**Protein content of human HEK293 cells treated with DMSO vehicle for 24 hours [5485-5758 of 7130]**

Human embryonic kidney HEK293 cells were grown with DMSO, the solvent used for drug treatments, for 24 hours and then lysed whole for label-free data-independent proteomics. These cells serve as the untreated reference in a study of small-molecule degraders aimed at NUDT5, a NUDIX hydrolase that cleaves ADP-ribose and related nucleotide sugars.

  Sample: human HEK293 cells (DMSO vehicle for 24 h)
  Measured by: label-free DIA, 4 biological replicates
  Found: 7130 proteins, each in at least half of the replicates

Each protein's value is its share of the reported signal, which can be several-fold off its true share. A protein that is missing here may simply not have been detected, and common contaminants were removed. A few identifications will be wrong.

  FYTTD1 UAP56-interacting factor  15 ppm
  RUFY2 RUN and FYVE domain-containing protein 2  15 ppm
  ZNF143 Zinc finger protein 143  15 ppm
  MUS81 Structure-specific endonuclease subunit MUS81  15 ppm
  MRPL35 Large ribosomal subunit protein bL35m  15 ppm
  PIKFYVE 1-phosphatidylinositol 3-phosphate 5-kinase  15 ppm
  HPS3 BLOC-2 complex member HPS3  15 ppm
  CALCOCO1 Calcium-binding and coiled-coil domain-containing protein 1  15 ppm
  BCAP29 B-cell receptor-associated protein 29  15 ppm
  FLCN Folliculin  15 ppm
  SLC5A3 Sodium/myo-inositol cotransporter  14 ppm
  PPP2R5A Serine/threonine-protein phosphatase 2A 56 kDa regulatory subunit alpha isoform  14 ppm
  KNL1 Outer kinetochore KNL1 complex subunit KNL1  14 ppm
  TBL1X F-box-like/WD repeat-containing protein TBL1X  14 ppm
  NPRL3 GATOR1 complex protein NPRL3  14 ppm, found in 3 of 4
  CDC42EP4 Cdc42 effector protein 4  14 ppm
  LENG9 Leukocyte receptor cluster member 9  14 ppm
  RAD9A Cell cycle checkpoint control protein RAD9A  14 ppm
  PLEKHA1 Pleckstrin homology domain-containing family A member 1  14 ppm
  DONSON Protein downstream neighbor of Son  14 ppm
  MTMR9 Myotubularin-related protein 9  14 ppm
  PALM/PALM2AKAP2 Paralemmin-1  14 ppm
  MTMR14 Phosphatidylinositol-3,5-bisphosphate 3-phosphatase MTMR14  14 ppm
  DDX19B ATP-dependent RNA helicase DDX19B  14 ppm
  DDHD1 Phospholipase DDHD1  14 ppm
  LETMD1 LETM1 domain-containing protein 1  14 ppm
  RTKN Rhotekin  14 ppm
  IFT22 Intraflagellar transport protein 22 homolog  14 ppm
  SVBP Small vasohibin-binding protein  14 ppm
  SLC41A3 Solute carrier family 41 member 3  14 ppm
  MITD1 MIT domain-containing protein 1  14 ppm
  DERA Deoxyribose-phosphate aldolase  14 ppm
  TYW3 tRNA wybutosine-synthesizing protein 3 homolog  14 ppm
  PTPRU Receptor-type tyrosine-protein phosphatase U  14 ppm
  ERCC6 DNA excision repair protein ERCC-6  14 ppm
  HIRA Protein HIRA  14 ppm
  PDZD8 PDZ domain-containing protein 8  14 ppm
  GIT2 ARF GTPase-activating protein GIT2  14 ppm
  TEX30 Testis-expressed protein 30  14 ppm
  KIF15 Kinesin-like protein KIF15  14 ppm
  UBE2J2 Ubiquitin-conjugating enzyme E2 J2  14 ppm
  CD59 CD59 glycoprotein  14 ppm
  MTERF3 Transcription termination factor 3, mitochondrial  14 ppm
  UTP11 Probable U3 small nucleolar RNA-associated protein 11  14 ppm
  HSPBAP1 HSPB1-associated protein 1  14 ppm
  PTCD2 Pentatricopeptide repeat-containing protein 2, mitochondrial  14 ppm
  REEP3 Receptor expression-enhancing protein 3  14 ppm
  NFYA Nuclear transcription factor Y subunit alpha  14 ppm
  TACC1/TACC2 Transforming acidic coiled-coil-containing protein 1  14 ppm
  SLC38A7 Sodium-coupled neutral amino acid transporter 7  14 ppm
  ABHD17B Alpha/beta hydrolase domain-containing protein 17B  14 ppm
  EHD3 EH domain-containing protein 3  14 ppm
  KXD1 KxDL motif-containing protein 1  14 ppm
  BRF1 Transcription factor IIIB 90 kDa subunit  14 ppm
  COX19 Cytochrome c oxidase assembly protein COX19  14 ppm
  STRADA STE20-related kinase adapter protein alpha  14 ppm
  PUS3 tRNA pseudouridine(38/39) synthase  14 ppm
  FLOT1 Flotillin-1  14 ppm
  OGFOD3 2-oxoglutarate and iron-dependent oxygenase domain-containing protein 3  14 ppm
  CARMIL2 Capping protein, Arp2/3 and myosin-I linker protein 2  14 ppm
  CNEP1R1 Nuclear envelope phosphatase-regulatory subunit 1  14 ppm
  ARRDC1 Arrestin domain-containing protein 1  14 ppm
  BRCA1 Breast cancer type 1 susceptibility protein  14 ppm
  DYRK1A/DYRK1B Dual specificity tyrosine-phosphorylation-regulated kinase 1A  14 ppm
  RBPMS RNA-binding protein with multiple splicing  14 ppm
  PCDH7 Protocadherin-7  14 ppm
  CCNT2 Cyclin-T2  14 ppm
  SNAPC2 snRNA-activating protein complex subunit 2  14 ppm
  IFRD2 Interferon-related developmental regulator 2  14 ppm
  DCUN1D4 DCN1-like protein 4  14 ppm
  RHOB Rho-related GTP-binding protein RhoB  14 ppm
  UQCRH Cytochrome b-c1 complex subunit 6, mitochondrial  14 ppm
  D2HGDH D-2-hydroxyglutarate dehydrogenase, mitochondrial  14 ppm
  TRIM9 E3 ubiquitin-protein ligase TRIM9  14 ppm
  KIRREL1 Kin of IRRE-like protein 1  14 ppm
  RAD51C DNA repair protein RAD51 homolog 3  14 ppm
  APAF1 Apoptotic protease-activating factor 1  14 ppm
  SEPTIN5 Septin-5  14 ppm
  ACP6 Lysophosphatidic acid phosphatase type 6  14 ppm
  METTL26 Methyltransferase-like 26  14 ppm
  SMIM26 Small integral membrane protein 26  14 ppm
  PIAS4 E3 SUMO-protein ligase PIAS4  14 ppm
  SLC7A2 Cationic amino acid transporter 2  14 ppm
  FBXO30 F-box only protein 30  14 ppm
  METTL6 tRNA N(3)-cytidine methyltransferase METTL6  14 ppm
  LRATD2 Protein LRATD2  14 ppm
  FBXO42 F-box only protein 42  14 ppm
  ZNF444 Zinc finger protein 444  14 ppm
  PDP1 [Pyruvate dehydrogenase [acetyl-transferring]]-phosphatase 1, mitochondrial  14 ppm
  RNF123 E3 ubiquitin-protein ligase RNF123  14 ppm
  CDK5RAP2 CDK5 regulatory subunit-associated protein 2  14 ppm
  COX18 Cytochrome c oxidase assembly protein COX18, mitochondrial  14 ppm
  SENP6 Sentrin-specific protease 6  14 ppm
  TTC21B Tetratricopeptide repeat protein 21B  14 ppm
  VPS41 Vacuolar protein sorting-associated protein 41 homolog  14 ppm
  BET1L BET1-like protein  14 ppm
  ROBO1 Roundabout homolog 1  14 ppm
  SLC20A1 Sodium-dependent phosphate transporter 1  14 ppm
  KDM2B Lysine-specific demethylase 2B  14 ppm
  LENG8 Leukocyte receptor cluster member 8  14 ppm
  CMC2 COX assembly mitochondrial protein 2 homolog  14 ppm
  TRIT1 tRNA dimethylallyltransferase  14 ppm
  UPRT Uracil phosphoribosyltransferase homolog  14 ppm
  PLEKHM2 Pleckstrin homology domain-containing family M member 2  14 ppm
  ATF2 Cyclic AMP-dependent transcription factor ATF-2  14 ppm
  BAG1 BAG family molecular chaperone regulator 1  14 ppm
  TUBE1 Tubulin epsilon chain  14 ppm
  SEC61G Protein transport protein Sec61 subunit gamma  14 ppm
  NFKBIA NF-kappa-B inhibitor alpha  14 ppm
  TAF6 Transcription initiation factor TFIID subunit 6  14 ppm
  UHRF2 E3 ubiquitin-protein ligase UHRF2  14 ppm
  ZKSCAN8 Zinc finger protein with KRAB and SCAN domains 8  14 ppm
  YAE1 Protein YAE1 homolog  14 ppm
  FYCO1 FYVE and coiled-coil domain-containing protein 1  14 ppm
  MED12 Mediator of RNA polymerase II transcription subunit 12  14 ppm
  BASP1 Brain acid soluble protein 1  14 ppm
  DYM Dymeclin  14 ppm
  SLC25A32 Solute carrier family 25 member 32  14 ppm
  LRIF1 Ligand-dependent nuclear receptor-interacting factor 1  14 ppm
  GATA6 Transcription factor GATA-6  14 ppm
  RPP25 Ribonuclease P protein subunit p25  14 ppm
  RSL24D1 Probable ribosome biogenesis protein RLP24  14 ppm
  ENTR1 Endosome-associated-trafficking regulator 1  14 ppm
  CASKIN2 Caskin-2  14 ppm
  HAUS3 HAUS augmin-like complex subunit 3  14 ppm
  KPNA5 Importin subunit alpha-6  14 ppm
  NDUFB8 NADH dehydrogenase [ubiquinone] 1 beta subcomplex subunit 8, mitochondrial  14 ppm
  MAPK8 Mitogen-activated protein kinase 8  14 ppm
  NCOA1 Nuclear receptor coactivator 1  14 ppm
  FBXO5 F-box only protein 5  14 ppm
  WDR24 GATOR2 complex protein WDR24  14 ppm
  TRIM27 Zinc finger protein RFP  14 ppm
  DCAF6 DDB1- and CUL4-associated factor 6  14 ppm
  TRIP4 Activating signal cointegrator 1  14 ppm
  ALKBH6 Probable RNA/DNA demethylase ALKBH6  14 ppm
  RILPL1 RILP-like protein 1  14 ppm
  LXN Latexin  14 ppm
  AMMECR1L AMMECR1-like protein  14 ppm
  RPUSD4 Pseudouridylate synthase RPUSD4, mitochondrial  13 ppm
  LIN54 Protein lin-54 homolog  13 ppm
  TSC22D1 TSC22 domain family protein 1  13 ppm
  PLSCR1 Phospholipid scramblase 1  13 ppm
  PLEKHJ1 Pleckstrin homology domain-containing family J member 1  13 ppm
  PIGG GPI ethanolamine phosphate transferase 2, catalytic subunit  13 ppm
  BBS7 BBSome complex member BBS7  13 ppm
  AVEN Cell death regulator Aven  13 ppm
  ZNF490/ZNF25/ZNF852/… Zinc finger protein 490  13 ppm
  MT-ND2 NADH-ubiquinone oxidoreductase chain 2  13 ppm, found in 3 of 4
  SP2 Transcription factor Sp2  13 ppm
  MTNAP1 Mitochondrial nucleoid-associated protein 1  13 ppm
  MCEE Methylmalonyl-CoA epimerase, mitochondrial  13 ppm
  CERS1 Ceramide synthase 1  13 ppm
  TGM2 Protein-glutamine gamma-glutamyltransferase 2  13 ppm
  CFAP410 Cilia- and flagella-associated protein 410  13 ppm
  ATAT1 Alpha-tubulin N-acetyltransferase 1  13 ppm
  G6PC3 Glucose-6-phosphatase 3  13 ppm
  SPTY2D1 Protein SPT2 homolog  13 ppm
  TMEM41A Transmembrane protein 41A  13 ppm
  PDLIM3 PDZ and LIM domain protein 3  13 ppm
  DHRS1 Dehydrogenase/reductase SDR family member 1  13 ppm
  TBC1D7 TBC1 domain family member 7  13 ppm
  CDK13 Cyclin-dependent kinase 13  13 ppm
  PEX13 Peroxisomal membrane protein PEX13  13 ppm
  PODXL2 Podocalyxin-like protein 2  13 ppm
  METTL9 Protein-L-histidine N-pros-methyltransferase  13 ppm
  TCF3 Transcription factor E2-alpha  13 ppm
  AKIRIN2 Akirin-2  13 ppm
  HERC5 E3 ISG15--protein ligase HERC5  13 ppm
  CLDND1 Claudin domain-containing protein 1  13 ppm
  INTS6 Integrator complex subunit 6  13 ppm
  TRIO Triple functional domain protein  13 ppm
  CARMIL1 F-actin-uncapping protein LRRC16A  13 ppm
  GALNT4 Polypeptide N-acetylgalactosaminyltransferase 4  13 ppm
  FNBP1L Formin-binding protein 1-like  13 ppm
  FBXL20/FBXL2 F-box/LRR-repeat protein 20  13 ppm
  NAT9 Alpha/beta-tubulin-N-acetyltransferase 9  13 ppm
  ZFYVE21 Zinc finger FYVE domain-containing protein 21  13 ppm, found in 3 of 4
  DYNC2I1 Cytoplasmic dynein 2 intermediate chain 1  13 ppm
  SIRT5 NAD-dependent protein deacylase sirtuin-5, mitochondrial  13 ppm
  TRAF7 E3 ubiquitin-protein ligase TRAF7  13 ppm
  TNIK TRAF2 and NCK-interacting protein kinase  13 ppm
  NFIA Nuclear factor 1 A-type  13 ppm
  CRCP DNA-directed RNA polymerase III subunit RPC9  13 ppm
  KDM5A Lysine-specific demethylase 5A  13 ppm
  KDM1B Lysine-specific histone demethylase 2  13 ppm
  WRAP73 WD repeat-containing protein WRAP73  13 ppm
  FBXO4 F-box only protein 4  13 ppm
  ULK1 Serine/threonine-protein kinase ULK1  13 ppm
  BORCS7 BLOC-1-related complex subunit 7  13 ppm
  TATDN2 3'-5' RNA nuclease TATDN2  13 ppm
  FARP2 FERM, ARHGEF and pleckstrin domain-containing protein 2  13 ppm
  SPIRE1 Protein spire homolog 1  13 ppm
  CDK2AP1 Cyclin-dependent kinase 2-associated protein 1  13 ppm
  TUT1 Speckle targeted PIP5K1A-regulated poly(A) polymerase  13 ppm
  PPP2R3A/PPP2R3B Serine/threonine-protein phosphatase 2A regulatory subunit B'' subunit alpha  13 ppm
  FOXP4 Forkhead box protein P4  13 ppm
  SIPA1L3 Signal-induced proliferation-associated 1-like protein 3  13 ppm
  FAM76A Protein FAM76A  13 ppm
  NCOA2 Nuclear receptor coactivator 2  13 ppm
  DNTTIP1 Deoxynucleotidyltransferase terminal-interacting protein 1  13 ppm
  ABHD6 Monoacylglycerol lipase ABHD6  13 ppm
  LDAH Lipid droplet-associated hydrolase  13 ppm
  WDSUB1 WD repeat, SAM and U-box domain-containing protein 1  13 ppm
  RPUSD1 RNA pseudouridylate synthase domain-containing protein 1  13 ppm
  PWWP2A PWWP domain-containing protein 2A  13 ppm
  TSC22D3 TSC22 domain family protein 3  13 ppm
  RCAN1 Calcipressin-1  13 ppm
  ZCCHC9 Zinc finger CCHC domain-containing protein 9  13 ppm
  ZER1 Protein zer-1 homolog  13 ppm
  SETD2 Histone-lysine N-methyltransferase SETD2  13 ppm
  PRKAB2 5'-AMP-activated protein kinase subunit beta-2  13 ppm
  UBE2D3 Ubiquitin-conjugating enzyme E2 D3  13 ppm, found in 3 of 4
  TLK1 Serine/threonine-protein kinase tousled-like 1  13 ppm
  BLOC1S5 Biogenesis of lysosome-related organelles complex 1 subunit 5  13 ppm
  GATC Glutamyl-tRNA(Gln) amidotransferase subunit C, mitochondrial  13 ppm
  L1RE1 LINE-1 retrotransposable element ORF1 protein  13 ppm
  SLC26A6 Solute carrier family 26 member 6  13 ppm
  XRCC3 DNA repair protein XRCC3  13 ppm
  CPS1 Carbamoyl-phosphate synthase [ammonia], mitochondrial  13 ppm
  IGF1R Insulin-like growth factor 1 receptor  13 ppm
  RUSC1 AP-4 complex accessory subunit RUSC1  13 ppm
  EEF1AKMT1 EEF1A lysine methyltransferase 1  13 ppm
  C15orf39 Uncharacterized protein C15orf39  13 ppm
  MCUB Calcium uniporter regulatory subunit MCUb, mitochondrial  13 ppm
  AMACR Alpha-methylacyl-CoA racemase  13 ppm
  AGPAT2 1-acyl-sn-glycerol-3-phosphate acyltransferase beta  13 ppm
  TBC1D2B TBC1 domain family member 2B  13 ppm
  ARL14EP ARL14 effector protein  13 ppm
  SIRT3 NAD-dependent protein deacetylase sirtuin-3, mitochondrial  13 ppm
  BACH1 Transcription regulator protein BACH1  13 ppm
  ATAD5 ATPase family AAA domain-containing protein 5  13 ppm
  DMAC2L ATP synthase subunit s, mitochondrial  13 ppm
  APBB2/APBB1 Amyloid beta precursor protein binding family B member 2  13 ppm
  CTSH Pro-cathepsin H  13 ppm
  MGRN1/RNF157 E3 ubiquitin-protein ligase MGRN1  13 ppm
  GRN Progranulin  13 ppm
  ZNF668 Zinc finger protein 668  13 ppm
  PRELID3B PRELI domain containing protein 3B  13 ppm
  SLC12A7 Solute carrier family 12 member 7  13 ppm
  ABCB8 Mitochondrial potassium channel ATP-binding subunit  13 ppm
  FARS2 Phenylalanine--tRNA ligase, mitochondrial  13 ppm
  TOP3A DNA topoisomerase 3-alpha  13 ppm
  GEN1 Flap endonuclease GEN homolog 1  13 ppm
  TATDN3 Deoxyribonuclease TATDN3  13 ppm
  SP9/SP8 Transcription factor Sp9  13 ppm
  BDP1 Transcription factor TFIIIB component B'' homolog  13 ppm, found in 3 of 4
  ZNF12/ZNF544/ZNF567/… Zinc finger protein 12  13 ppm
  CENPT Centromere protein T  13 ppm
  DEPTOR DEP domain-containing mTOR-interacting protein  13 ppm
  TLN2 Talin-2  13 ppm
  PTPRS Receptor-type tyrosine-protein phosphatase S  13 ppm
  MPP7 MAGUK p55 subfamily member 7  13 ppm
  VIPAS39 Spermatogenesis-defective protein 39 homolog  13 ppm
  CDCA7L Cell division cycle-associated 7-like protein  13 ppm
  MKRN1 E3 ubiquitin-protein ligase makorin-1  13 ppm
  DCLK1 Serine/threonine-protein kinase DCLK1  13 ppm
  EIF4EBP1 Eukaryotic translation initiation factor 4E-binding protein 1  13 ppm
  HSF2 Heat shock factor protein 2  13 ppm
  FBRSL1 Fibrosin-1-like protein  13 ppm
  EHHADH Peroxisomal bifunctional enzyme  13 ppm
  ARB2A Cotranscriptional regulator ARB2A  13 ppm
  P3H3 Prolyl 3-hydroxylase 3  13 ppm
  ANO6 Anoctamin-6  13 ppm
  CRTC3 CREB-regulated transcription coactivator 3  13 ppm
  NSD1 Histone-lysine N-methyltransferase, H3 lysine-36 specific  13 ppm
  PPM1E Protein phosphatase 1E  13 ppm
  GLRX2 Glutaredoxin-2, mitochondrial  13 ppm
  TBC1D17 TBC1 domain family member 17  12 ppm
  PNMA1 Paraneoplastic antigen Ma1  12 ppm
  IFT46 Intraflagellar transport protein 46 homolog  12 ppm
  TRAPPC11 Trafficking protein particle complex subunit 11  12 ppm
  ITPRID2 Protein ITPRID2  12 ppm
  DOCK11 Dedicator of cytokinesis protein 11  12 ppm
  NADK NAD kinase  12 ppm